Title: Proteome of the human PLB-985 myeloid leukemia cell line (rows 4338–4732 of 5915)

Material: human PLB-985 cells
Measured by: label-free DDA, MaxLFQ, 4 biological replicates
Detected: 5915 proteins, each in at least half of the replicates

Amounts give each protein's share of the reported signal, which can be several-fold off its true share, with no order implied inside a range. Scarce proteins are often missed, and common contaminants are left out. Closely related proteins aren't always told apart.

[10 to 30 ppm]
ABHD16A, Phosphatidylserine lipase ABHD16A [O95870]
ACOX3, Peroxisomal acyl-coenzyme A oxidase 3 [O15254]
ANKS1A, Ankyrin repeat and SAM domain-containing protein 1A [Q92625]
ATP11B, Phospholipid-transporting ATPase IF [Q9Y2G3]
ATRN, Attractin [O75882]
BCKDK, Branched-chain alpha-ketoacid dehydrogenase kinase [O14874]
BNIP2, BCL2/adenovirus E1B 19 kDa protein-interacting protein 2 [Q12982]
C2CD5, C2 domain-containing protein 5 [Q86YS7]
CD300A, CMRF35-like molecule 8 [Q9UGN4]
CDKAL1, Threonylcarbamoyladenosine tRNA methylthiotransferase [Q5VV42]
CENPU, Centromere protein U [Q71F23]
CLYBL, Citramalyl-CoA lyase, mitochondrial [Q8N0X4]
CNOT7, CCR4-NOT transcription complex subunit 7 [Q9UIV1]
COPS7A, COP9 signalosome complex subunit 7a [Q9UBW8]
COX11, Cytochrome c oxidase assembly protein COX11, mitochondrial [Q9Y6N1]
DROSHA, Ribonuclease 3 [Q9NRR4]
ECD, Protein ecdysoneless homolog [O95905]
ECSIT, Evolutionarily conserved signaling intermediate in Toll pathway, mitochondrial [Q9BQ95]
EIF4ENIF1, Eukaryotic translation initiation factor 4E transporter [Q9NRA8]
ELP5, Elongator complex protein 5 [Q8TE02]
ERBIN, Erbin [Q96RT1]
ERI3, ERI1 exoribonuclease 3 [O43414]
F5GX68
FAM20B, Glycosaminoglycan xylosylkinase [O75063]
FIBP, Acidic fibroblast growth factor intracellular-binding protein [O43427]
FSAF1, 40S small subunit processome assembly factor 1 [Q8NDD1]
GALNT14, Polypeptide N-acetylgalactosaminyltransferase 14 [Q96FL9]
GON7, EKC/KEOPS complex subunit GON7 [Q9BXV9]
GSE1, Genetic suppressor element 1 [Q14687]
H6PD, GDH/6PGL endoplasmic bifunctional protein [O95479]
HIRA, Protein HIRA [P54198]
HPS6, BLOC-2 complex member HPS6 [Q86YV9]
KLHL7, Kelch-like protein 7 [Q8IXQ5]
LIMK2, LIM domain kinase 2 [P53671]
LRRC8D, Volume-regulated anion channel subunit LRRC8D [Q7L1W4]
LRRK1, Leucine-rich repeat serine/threonine-protein kinase 1 [Q38SD2]
MAP4K5, Mitogen-activated protein kinase kinase kinase kinase 5 [Q9Y4K4]
MEF2D, Myocyte-specific enhancer factor 2D [Q14814]
MID1IP1, Mid1-interacting protein 1 [Q9NPA3]
MOB3A, MOB kinase activator 3A [Q96BX8]
MT-ATP8, ATP synthase F(0) complex subunit 8 [P03928]
MTFR1L, Mitochondrial fission regulator 1-like [Q9H019]
NAA16, N-alpha-acetyltransferase 16, NatA auxiliary subunit [Q6N069]
NAA35, N-alpha-acetyltransferase 35, NatC auxiliary subunit [Q5VZE5]
NFKB2, Nuclear factor NF-kappa-B p100 subunit [Q00653]
NFRKB, Nuclear factor related to kappa-B-binding protein [Q6P4R8]
NOTCH1, Neurogenic locus notch homolog protein 1 [P46531]
ODR4, Protein odr-4 homolog [Q5SWX8]
PARVB, Beta-parvin [Q9HBI1]
PDXP, Chronophin [Q96GD0]
PEX5, Peroxisomal targeting signal 1 receptor [P50542]
PHC2, Polyhomeotic-like protein 2 [Q8IXK0]
PIGG, GPI ethanolamine phosphate transferase 2, catalytic subunit [Q5H8A4]
POLR3D, DNA-directed RNA polymerase III subunit RPC4 [P05423]
PPP1R11, E3 ubiquitin-protein ligase PPP1R11 [O60927]
PTPMT1, Phosphatidylglycerophosphatase and protein-tyrosine phosphatase 1 [Q8WUK0]
QPRT, Nicotinate-nucleotide pyrophosphorylase [carboxylating] [Q15274]
R3HDM1, R3H domain-containing protein 1 [Q15032]
RAMAC, RNA guanine-N7 methyltransferase activating subunit [Q9BTL3]
RBCK1, RanBP-type and C3HC4-type zinc finger-containing protein 1 [Q9BYM8]
RCOR3, REST corepressor 3 [Q9P2K3]
RECQL4, ATP-dependent DNA helicase Q4 [O94761]
RIN3, Ras and Rab interactor 3 [Q8TB24]
RPP38, Ribonuclease P protein subunit p38 [P78345]
RSRC2, Arginine/serine-rich coiled-coil protein 2 [Q7L4I2]
RWDD1, RWD domain-containing protein 1 [Q9H446]
SEMA4A, Semaphorin-4A [Q9H3S1]
SEPHS2, Selenide, water dikinase 2 [Q99611]
SETMAR, Histone-lysine N-methyltransferase SETMAR [Q53H47]
SHCBP1, SHC SH2 domain-binding protein 1 [Q8NEM2]
SHKBP1, SH3KBP1-binding protein 1 [Q8TBC3]
SKA1, SKA complex subunit 1 [Q96BD8]
SKA3, Spindle and kinetochore-associated protein 3 [Q8IX90]
SLC43A1, Large neutral amino acids transporter small subunit 3 [O75387]
SMIM11, Small integral membrane protein 11 [P58511]
SMYD3, Histone-lysine N-methyltransferase SMYD3 [Q9H7B4]
SPDL1, Protein Spindly [Q96EA4]
SPTY2D1, Protein SPT2 homolog [Q68D10]
STK17B, Serine/threonine-protein kinase 17B [O94768]
STX17, Syntaxin-17 [P56962]
SUPT4H1, Transcription elongation factor SPT4 [P63272]
TAF9, Transcription initiation factor TFIID subunit 9 [Q16594]
TMEM161A, Transmembrane protein 161A [Q9NX61]
TMPPE, Transmembrane protein with metallophosphoesterase domain [Q6ZT21]
TRAPPC13, Trafficking protein particle complex subunit 13 [A5PLN9]
TSSC4, U5 small nuclear ribonucleoprotein TSSC4 [Q9Y5U2]
TYW3, tRNA wybutosine-synthesizing protein 3 homolog [Q6IPR3]
UBIAD1, UbiA prenyltransferase domain-containing protein 1 [Q9Y5Z9]
UNK, RING finger protein unkempt homolog [Q9C0B0]
UQCC6, Ubiquinol-cytochrome c reductase complex assembly factor 6 [Q69YU5]
VEZF1, Vascular endothelial zinc finger 1 [Q14119]
VPS37A, Vacuolar protein sorting-associated protein 37A [Q8NEZ2]
VTI1B, Vesicle transport through interaction with t-SNAREs homolog 1B [Q9UEU0]
WDR6, tRNA (34-2'-O)-methyltransferase regulator WDR6 [Q9NNW5]
WDR89, WD repeat-containing protein 89 [Q96FK6]
ZFPL1, Zinc finger protein-like 1 [O95159]

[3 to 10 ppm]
ACBD5, Acyl-CoA-binding domain-containing protein 5 [Q5T8D3]
ACTR5, Actin-related protein 5 [Q9H9F9]
ACYP1, Acylphosphatase-1 [P07311]
ACYP2, Acylphosphatase-2 [P14621]
ADAM17, Disintegrin and metalloproteinase domain-containing protein 17 [P78536]
ALDH6A1, Methylmalonate-semialdehyde/malonate-semialdehyde dehydrogenase [acylating], mitochondrial [Q02252]
ALG6, Dolichyl pyrophosphate Man9GlcNAc2 alpha-1,3-glucosyltransferase [Q9Y672]
ALG9, Alpha-1,2-mannosyltransferase ALG9 [Q9H6U8]
AMDHD2, N-acetylglucosamine-6-phosphate deacetylase [Q9Y303]
ANKZF1, tRNA endonuclease ANKZF1 [Q9H8Y5]
AP1G2, AP-1 complex subunit gamma-like 2 [O75843]
APOL2, Apolipoprotein L2 [Q9BQE5]
APOO, MICOS complex subunit MIC26 [Q9BUR5]
ARHGAP26, Rho GTPase-activating protein 26 [Q9UNA1]
ARHGAP27, Rho GTPase-activating protein 27 [Q6ZUM4]
ARID4B, AT-rich interactive domain-containing protein 4B [Q4LE39]
ARK2N, Protein ARK2N [Q96B23]
ARL15, ADP-ribosylation factor-like protein 15 [Q9NXU5]
ARL2BP, ADP-ribosylation factor-like protein 2-binding protein [Q9Y2Y0]
ARNT, Aryl hydrocarbon receptor nuclear translocator [P27540]
ASDURF, ASNSD1 upstream open reading frame protein [L0R819]
ATAD2B, ATPase family AAA domain-containing protein 2B [Q9ULI0]
ATE1, Arginyl-tRNA--protein transferase 1 [O95260]
ATF7IP, Activating transcription factor 7-interacting protein 1 [Q6VMQ6]
ATG5, Autophagy protein 5 [Q9H1Y0]
ATP8B4, Probable phospholipid-transporting ATPase IM [Q8TF62]
ATXN3, Ataxin-3 [P54252]
B3GAT3, Galactosylgalactosylxylosylprotein 3-beta-glucuronosyltransferase 3 [O94766]
BAK1, Bcl-2 homologous antagonist/killer [Q16611]
BET1L, BET1-like protein [Q9NYM9]
BIRC5, Baculoviral IAP repeat-containing protein 5 [O15392]
BLOC1S3, Biogenesis of lysosome-related organelles complex 1 subunit 3 [Q6QNY0]
BRD9, Bromodomain-containing protein 9 [Q9H8M2]
BSDC1, BSD domain-containing protein 1 [Q9NW68]
C12orf57, Protein C10 [Q99622]
C2orf49, Ashwin [Q9BVC5]
C5orf22, UPF0489 protein C5orf22 [Q49AR2]
C6orf120, UPF0669 protein C6orf120 [Q7Z4R8]
CABIN1, Calcineurin-binding protein cabin-1 [Q9Y6J0]
CAMK2D, Calcium/calmodulin-dependent protein kinase type II subunit delta [Q13557]
CARD8, Caspase recruitment domain-containing protein 8 [Q9Y2G2]
CARNMT1, Carnosine N-methyltransferase [Q8N4J0]
CASP6, Caspase-6 [P55212]
CCDC117, Coiled-coil domain-containing protein 117 [Q8IWD4]
CCDC90B, Coiled-coil domain-containing protein 90B, mitochondrial [Q9GZT6]
CCDC91, Coiled-coil domain-containing protein 91 [Q7Z6B0]
CCM2, Cerebral cavernous malformations 2 protein [Q9BSQ5]
CCNB2, G2/mitotic-specific cyclin-B2 [O95067]
CCNL2, Cyclin-L2 [Q96S94]
CD48, CD48 antigen [P09326]
CD58, Lymphocyte function-associated antigen 3 [P19256]
CDK5RAP2, CDK5 regulatory subunit-associated protein 2 [Q96SN8]
CDS2, Phosphatidate cytidylyltransferase 2 [O95674]
CEP57, Centrosomal protein of 57 kDa [Q86XR8]
CETN2, Centrin-2 [P41208]
CHCHD5, Coiled-coil-helix-coiled-coil-helix domain-containing protein 5 [Q9BSY4]
CLC, Galectin-10 [Q05315]
CMC1, COX assembly mitochondrial protein homolog [Q7Z7K0]
CNOT6L, CCR4-NOT transcription complex subunit 6-like [Q96LI5]
COG8, Conserved oligomeric Golgi complex subunit 8 [Q96MW5]
COQ6, Ubiquinone biosynthesis monooxygenase COQ6, mitochondrial [Q9Y2Z9]
CPM, Carboxypeptidase M [P14384]
CTU1, Cytoplasmic tRNA 2-thiolation protein 1 [Q7Z7A3]
CUEDC2, CUE domain-containing protein 2 [Q9H467]
CYP20A1, Cytochrome P450 20A1 [Q6UW02]
DCAF16, DDB1- and CUL4-associated factor 16 [Q9NXF7]
DDA1, DET1- and DDB1-associated protein 1 [Q9BW61]
DDB2, DNA damage-binding protein 2 [Q92466]
DENND1C, DENN domain-containing protein 1C [Q8IV53]
DHRS7B, Dehydrogenase/reductase SDR family member 7B [Q6IAN0]
DHX35, Probable ATP-dependent RNA helicase DHX35 [Q9H5Z1]
DHX57, Putative ATP-dependent RNA helicase DHX57 [Q6P158]
DMAC2L, ATP synthase subunit s, mitochondrial [Q99766]
DNAJC12, DnaJ homolog subfamily C member 12 [Q9UKB3]
DPH2, 2-(3-amino-3-carboxypropyl)histidine synthase subunit 2 [Q9BQC3]
DPYD, Dihydropyrimidine dehydrogenase [NADP(+)] [Q12882]
EARS2, Nondiscriminating glutamyl-tRNA synthetase EARS2, mitochondrial [Q5JPH6]
EEF1AKMT1, EEF1A lysine methyltransferase 1 [Q8WVE0]
EHD3, EH domain-containing protein 3 [Q9NZN3]
ELOVL1, Very long chain fatty acid elongase 1 [Q9BW60]
ELP4, Elongator complex protein 4 [Q96EB1]
ELP6, Elongator complex protein 6 [Q0PNE2]
EMC10, ER membrane protein complex subunit 10 [Q5UCC4]
EMC3, ER membrane protein complex subunit 3 [Q9P0I2]
ENAH, Protein enabled homolog [Q8N8S7]
EPG5, Ectopic P granules protein 5 homolog [Q9HCE0]
ERCC1, DNA excision repair protein ERCC-1 [P07992]
EXD2, Exonuclease 3'-5' domain-containing protein 2 [Q9NVH0]
EYA3, Protein phosphatase EYA3 [Q99504]
FAAH, Fatty-acid amide hydrolase 1 [O00519]
FAM204A, Protein FAM204A [Q9H8W3]
FBN2, Fibrillin-2 [P35556]
FBXO30, F-box only protein 30 [Q8TB52]
FCF1, rRNA-processing protein FCF1 homolog [Q9Y324]
FCGR2A, Low affinity immunoglobulin gamma Fc region receptor II-a [P12318]
FCHO1, F-BAR domain only protein 1 [O14526]
FOXK2, Forkhead box protein K2 [Q01167]
FPGS, Folylpolyglutamate synthase, mitochondrial [Q05932]
GAL, Galanin peptides [P22466]
GALNS, N-acetylgalactosamine-6-sulfatase [P34059]
GCOM1, DNA-directed RNA polymerase II subunit GRINL1A [H8Y6P7]
GIPC1, PDZ domain-containing protein GIPC1 [O14908]
GNB1L, Guanine nucleotide-binding protein subunit beta-like protein 1 [Q9BYB4]
GOLGA4, Golgin subfamily A member 4 [Q13439]
GPAT4, Glycerol-3-phosphate acyltransferase 4 [Q86UL3]
GPCPD1, Glycerophosphocholine phosphodiesterase GPCPD1 [Q9NPB8]
GRB10, Growth factor receptor-bound protein 10 [Q13322]
GTPBP3, 5-taurinomethyluridine-[tRNA] synthase subunit GTPB3, mitochondrial [Q969Y2]
GUF1, Translation factor GUF1, mitochondrial [Q8N442]
H7C417, CRAL-TRIO domain-containing protein
HAUS4, HAUS augmin-like complex subunit 4 [Q9H6D7]
HDAC6, Protein deacetylase HDAC6 [Q9UBN7]
HECTD4, Probable E3 ubiquitin-protein ligase HECTD4 [Q9Y4D8]
HELZ, Probable helicase with zinc finger domain [P42694]
HSD17B7, 3-keto-steroid reductase/17-beta-hydroxysteroid dehydrogenase 7 [P56937]
ING5, Inhibitor of growth protein 5 [Q8WYH8]
INTS10, Integrator complex subunit 10 [Q9NVR2]
INTS12, Integrator complex subunit 12 [Q96CB8]
INTS8, Integrator complex subunit 8 [Q75QN2]
IQCB1, IQ calmodulin-binding motif-containing protein 1 [Q15051]
KIF21A, Kinesin-like protein KIF21A [Q7Z4S6]
KIN, DNA/RNA-binding protein KIN17 [O60870]
KLF16, Krueppel-like factor 16 [Q9BXK1]
KRTCAP2, Dolichyl-diphosphooligosaccharide--protein glycosyltransferase subunit KCP2 [Q8N6L1]
LAMTOR2, Ragulator complex protein LAMTOR2 [Q9Y2Q5]
LETMD1, LETM1 domain-containing protein 1 [Q6P1Q0]
LMF2, Lipase maturation factor 2 [Q9BU23]
LPCAT4, Lysophospholipid acyltransferase LPCAT4 [Q643R3]
LPP, Lipoma-preferred partner [Q93052]
MAN1B1, Endoplasmic reticulum mannosyl-oligosaccharide 1,2-alpha-mannosidase [Q9UKM7]
MAP3K20, Mitogen-activated protein kinase kinase kinase 20 [Q9NYL2]
MARCHF5, E3 ubiquitin-protein ligase MARCHF5 [Q9NX47]
MAU2, MAU2 chromatid cohesion factor homolog [Q9Y6X3]
MBP, Myelin basic protein [P02686]
MCEMP1, Mast cell-expressed membrane protein 1 [Q8IX19]
MCRIP2, MAPK regulated corepressor interacting protein 2 [Q9BUT9]
MCRS1, Microspherule protein 1 [Q96EZ8]
MED20, Mediator of RNA polymerase II transcription subunit 20 [Q9H944]
MED25, Mediator of RNA polymerase II transcription subunit 25 [Q71SY5]
MED27, Mediator of RNA polymerase II transcription subunit 27 [Q6P2C8]
MED29, Mediator of RNA polymerase II transcription subunit 29 [Q9NX70]
MED6, Mediator of RNA polymerase II transcription subunit 6 [O75586]
Mgu, Uroporphyrinogen-III synthase [P10746]
MIDEAS, Mitotic deacetylase-associated SANT domain protein [Q6PJG2]
MIEF1, Mitochondrial dynamics protein MIEF1 [Q9NQG6]
MIEN1, Migration and invasion enhancer 1 [Q9BRT3]
MIF4GD, MIF4G domain-containing protein [A9UHW6]
MLF2, Myeloid leukemia factor 2 [Q15773]
MLYCD, Malonyl-CoA decarboxylase, mitochondrial [O95822]
MOSPD2, Motile sperm domain-containing protein 2 [Q8NHP6]
MT-CYB, Cytochrome b [P00156]
MTG1, Mitochondrial ribosome-associated GTPase 1 [Q9BT17]
MTM1, Myotubularin [Q13496]
MTMR14, Phosphatidylinositol-3,5-bisphosphate 3-phosphatase MTMR14 [Q8NCE2]
MYO1B, Unconventional myosin-Ib [O43795]
NAF1, H/ACA ribonucleoprotein complex non-core subunit NAF1 [Q96HR8]
NCAPH2, Condensin-2 complex subunit H2 [Q6IBW4]
NCOA4, Nuclear receptor coactivator 4 [Q13772]
NCR3LG1, Natural cytotoxicity triggering receptor 3 ligand 1 [Q68D85]
NEFH, Neurofilament heavy polypeptide [P12036]
NEIL3, Endonuclease 8-like 3 [Q8TAT5]
NEMP1, Nuclear envelope integral membrane protein 1 [O14524]
NEPRO, Nucleolus and neural progenitor protein [Q6NW34]
NFATC1, Nuclear factor of activated T-cells, cytoplasmic 1 [O95644]
NFX1, Transcriptional repressor NF-X1 [Q12986]
NISCH, Nischarin [Q9Y2I1]
NIT1, Deaminated glutathione amidase [Q86X76]
NKAP, NF-kappa-B-activating protein [Q8N5F7]
NME6, Nucleoside diphosphate kinase 6 [O75414]
NPC1, NPC intracellular cholesterol transporter 1 [O15118]
NPEPL1, Probable aminopeptidase NPEPL1 [Q8NDH3]
NQO2, Ribosyldihydronicotinamide dehydrogenase [quinone] [P16083]
NUP42, Nucleoporin NUP42 [O15504]
OBI1, ORC ubiquitin ligase 1 [Q5W0B1]
ODF2, Outer dense fiber protein 2 [Q5BJF6]
OPA3, Optic atrophy 3 protein [Q9H6K4]
ORC1, Origin recognition complex subunit 1 [Q13415]
ORMDL1, ORM1-like protein 1 [Q9P0S3]
OVCA2, Esterase OVCA2 [Q8WZ82]
OXLD1, Oxidoreductase-like domain-containing protein 1 [Q5BKU9]
PACSIN3, Protein kinase C and casein kinase substrate in neurons protein 3 [Q9UKS6]
PARD3, Partitioning defective 3 homolog [Q8TEW0]
PARP2, Poly [ADP-ribose] polymerase 2 [Q9UGN5]
PASK, PAS domain-containing serine/threonine-protein kinase [Q96RG2]
PBX2, Pre-B-cell leukemia transcription factor 2 [P40425]
PCBD2, Pterin-4-alpha-carbinolamine dehydratase 2 [Q9H0N5]
PHF2, Lysine-specific demethylase PHF2 [O75151]
PIK3C2A, Phosphatidylinositol 4-phosphate 3-kinase C2 domain-containing subunit alpha [O00443]
PIKFYVE, 1-phosphatidylinositol 3-phosphate 5-kinase [Q9Y2I7]
PIP4K2B, Phosphatidylinositol 5-phosphate 4-kinase type-2 beta [P78356]
POLB, DNA polymerase beta [P06746]
POLE2, DNA polymerase epsilon subunit 2 [P56282]
POLG, DNA polymerase subunit gamma-1 [P54098]
POP7, Ribonuclease P protein subunit p20 [O75817]
PPP3CB, Serine/threonine-protein phosphatase 2B catalytic subunit beta isoform [P16298]
PRKCI, Protein kinase C iota type [P41743]
PRKD2, Serine/threonine-protein kinase D2 [Q9BZL6]
PRPF18, Pre-mRNA-splicing factor 18 [Q99633]
PSMG3, Proteasome assembly chaperone 3 [Q9BT73]
PTMS, Parathymosin [P20962]
RAB24, Ras-related protein Rab-24 [Q969Q5]
RABGEF1, Rab5 GDP/GTP exchange factor [Q9UJ41]
RAC3, Ras-related C3 botulinum toxin substrate 3 [P60763]
RAD1, Cell cycle checkpoint protein RAD1 [O60671]
RANBP6, Ran-binding protein 6 [O60518]
RASA2, Ras GTPase-activating protein 2 [Q15283]
RBM45, RNA-binding protein 45 [Q8IUH3]
RFK, Riboflavin kinase [Q969G6]
RNF169, E3 ubiquitin-protein ligase RNF169 [Q8NCN4]
RNF213, E3 ubiquitin-protein ligase RNF213 [Q63HN8]
RPAP2, Putative RNA polymerase II subunit B1 CTD phosphatase RPAP2 [Q8IXW5]
RPS19BP1, Active regulator of SIRT1 [Q86WX3]
RPS6KB2, Ribosomal protein S6 kinase beta-2 [Q9UBS0]
RPUSD3, Mitochondrial mRNA pseudouridine synthase RPUSD3 [Q6P087]
RUSF1, RUS family member 1 [Q96GQ5]
RWDD4, RWD domain-containing protein 4 [Q6NW29]
SCNM1, Sodium channel modifier 1 [Q9BWG6]
SEC61G, Protein transport protein Sec61 subunit gamma [P60059]
SELENOH, Selenoprotein H [Q8IZQ5]
SENP1, Sentrin-specific protease 1 [Q9P0U3]
SENP3, Sentrin-specific protease 3 [Q9H4L4]
SETD7, Histone-lysine N-methyltransferase SETD7 [Q8WTS6]
SFXN2, Sideroflexin-2 [Q96NB2]
SGF29, SAGA-associated factor 29 [Q96ES7]
SH3BP5L, SH3 domain-binding protein 5-like [Q7L8J4]
SHPK, Sedoheptulokinase [Q9UHJ6]
SHPRH, E3 ubiquitin-protein ligase SHPRH [Q149N8]
SHQ1, Protein SHQ1 homolog [Q6PI26]
SIL1, Nucleotide exchange factor SIL1 [Q9H173]
SIRT2, NAD-dependent protein deacetylase sirtuin-2 [Q8IXJ6]
SIRT5, NAD-dependent protein deacylase sirtuin-5, mitochondrial [Q9NXA8]
SIRT6, NAD-dependent protein deacylase sirtuin-6 [Q8N6T7]
SLC16A7, Monocarboxylate transporter 2 [O60669]
SLC25A10, Mitochondrial dicarboxylate carrier [Q9UBX3]
SLC25A15, Mitochondrial ornithine transporter 1 [Q9Y619]
SLC35F6, Solute carrier family 35 member F6 [Q8N357]
SLC39A8, Metal cation symporter ZIP8 [Q9C0K1]
SMAD1, Mothers against decapentaplegic homolog 1 [Q15797]
SNRNP48, U11/U12 small nuclear ribonucleoprotein 48 kDa protein [Q6IEG0]
SRPK2, SRSF protein kinase 2 [P78362]
STAM2, Signal transducing adapter molecule 2 [O75886]
STARD7, StAR-related lipid transfer protein 7, mitochondrial [Q9NQZ5]
STAT5B, Signal transducer and activator of transcription 5B [P51692]
STEEP1, STING ER exit protein [Q9H5V9]
STRIP1, Striatin-interacting protein 1 [Q5VSL9]
STX16, Syntaxin-16 [O14662]
STX6, Syntaxin-6 [O43752]
SYNE2, Nesprin-2 [Q8WXH0]
TAF10, Transcription initiation factor TFIID subunit 10 [Q12962]
TDRD3, Tudor domain-containing protein 3 [Q9H7E2]
TGS1, Trimethylguanosine synthase [Q96RS0]
TIMM10B, Mitochondrial import inner membrane translocase subunit Tim10 B [Q9Y5J6]
TJP2, Tight junction protein 2 [Q9UDY2]
TLE5, TLE family member 5 [Q08117]
TLR9, Toll-like receptor 9 [Q9NR96]
TM7SF3, Transmembrane 7 superfamily member 3 [Q9NS93]
TMBIM6, Bax inhibitor 1 [P55061]
TMEM14C, Transmembrane protein 14C [Q9P0S9]
TMEM160, Transmembrane protein 160 [Q9NX00]
TNIP1, TNFAIP3-interacting protein 1 [Q15025]
TRAPPC4, Trafficking protein particle complex subunit 4 [Q9Y296]
TRERF1, Transcriptional-regulating factor 1 [Q96PN7]
TREX1, Three-prime repair exonuclease 1 [Q9NSU2]
TRIM14, Tripartite motif-containing protein 14 [Q14142]
TRIM41, E3 ubiquitin-protein ligase TRIM41 [Q8WV44]
TRMU, Mitochondrial tRNA-specific 2-thiouridylase 1 [O75648]
TSR2, Pre-rRNA-processing protein TSR2 homolog [Q969E8]
TTC13, Tetratricopeptide repeat protein 13 [Q8NBP0]
TTC39C, Tetratricopeptide repeat protein 39C [Q8N584]
TWF1, Twinfilin-1 [Q12792]
UBE2B, Ubiquitin-conjugating enzyme E2 B [P63146]
UBE2D1/UBE2D4, Ubiquitin-conjugating enzyme E2 D1 [P51668]
UBN1, Ubinuclein-1 [Q9NPG3]
UBR2, E3 ubiquitin-protein ligase UBR2 [Q8IWV8]
UNC119B, Protein unc-119 homolog B [A6NIH7]
USF1, Upstream stimulatory factor 1 [P22415]
USP28, Ubiquitin carboxyl-terminal hydrolase 28 [Q96RU2]
UVRAG, UV radiation resistance-associated gene protein [Q9P2Y5]
VMP1, Vacuole membrane protein 1 [Q96GC9]
VPS13D, Intermembrane lipid transfer protein VPS13D [Q5THJ4]
VPS53, Vacuolar protein sorting-associated protein 53 homolog [Q5VIR6]
VRK2, Serine/threonine-protein kinase VRK2 [Q86Y07]
VRK3, Serine/threonine-protein kinase VRK3 [Q8IV63]
WDR41, WD repeat-containing protein 41 [Q9HAD4]
YJU2, Splicing factor YJU2 [Q9BW85]
YY1AP1, YY1-associated protein 1 [Q9H869]
ZC3H7B, Zinc finger CCCH domain-containing protein 7B [Q9UGR2]
ZCCHC17, Zinc finger CCHC domain-containing protein 17 [Q9NP64]
ZCCHC9, Zinc finger CCHC domain-containing protein 9 [Q8N567]
ZDHHC5, Palmitoyltransferase ZDHHC5 [Q9C0B5]
ZFAND6, AN1-type zinc finger protein 6 [Q6FIF0]
ZFYVE19, Abscission/NoCut checkpoint regulator [Q96K21]
ZHX2, Zinc fingers and homeoboxes protein 2 [Q9Y6X8]
ZKSCAN8, Zinc finger protein with KRAB and SCAN domains 8 [Q15776]
ZNF609, Zinc finger protein 609 [O15014]
ZNF629, Zinc finger protein 629 [Q9UEG4]
ZNF644, Zinc finger protein 644 [Q9H582]
ZNHIT3, Zinc finger HIT domain-containing protein 3 [Q15649]
ZWILCH, Protein zwilch homolog [Q9H900]